Mouse OP9 stromal-cell-conditioned DMEM versus unconditioned DMEM: small-molecule changes

Undifferentiated mouse OP9 bone marrow stromal cells were allowed to condition DMEM with 10% fetal bovine serum for three days. The spent medium was compared with the same medium that had not been exposed to cells. Molecules that rise were released by the cells or made from medium components, and those that fall were taken up or broken down.

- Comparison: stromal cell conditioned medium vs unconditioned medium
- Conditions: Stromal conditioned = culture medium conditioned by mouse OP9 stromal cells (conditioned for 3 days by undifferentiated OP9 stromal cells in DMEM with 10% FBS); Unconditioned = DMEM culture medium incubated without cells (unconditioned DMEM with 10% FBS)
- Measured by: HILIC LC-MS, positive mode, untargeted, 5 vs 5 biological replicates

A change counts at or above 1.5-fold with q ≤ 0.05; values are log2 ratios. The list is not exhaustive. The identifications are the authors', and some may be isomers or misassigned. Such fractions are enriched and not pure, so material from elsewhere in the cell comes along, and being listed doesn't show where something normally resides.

Of 123 compounds compared, 8 were higher and 8 lower in “Stromal conditioned” than in “Unconditioned”.

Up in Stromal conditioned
Glutathione disulfide: +4.2, 5/5 agree; Indole-3-acetaldehyde: +3.9, 5/5 agree; Asparagine: +3.2, 5/5 agree; Deoxyguanosine or Adenosine: +2.2, 4/5 agree; Proline: +1.4, 5/5 agree; Alanine: +1.3, 5/5 agree; Uric acid: +1.0, 5/5 agree; Ornithine: +0.8, 5/5 agree.

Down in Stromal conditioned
Hypoxanthine: -6.1, 5/5 agree; Xanthine: -3.5, 5/5 agree; Adenine: -1.9, 4/5 agree; CAR 5:0: -1.2, 5/5 agree; Taurine: -1.1, 4/5 agree; CAR 3:0: -0.9, 5/5 agree; PC 34:2: -0.7, 5/5 agree; Pyridoxine: -0.7, 5/5 agree.

Asparagine, proline and alanine, nonessential amino acids not included in DMEM, accumulate, as does oxidized glutathione. Hypoxanthine, xanthine and adenine, which the serum supplies, are strongly depleted, consistent with purine salvage by the cells.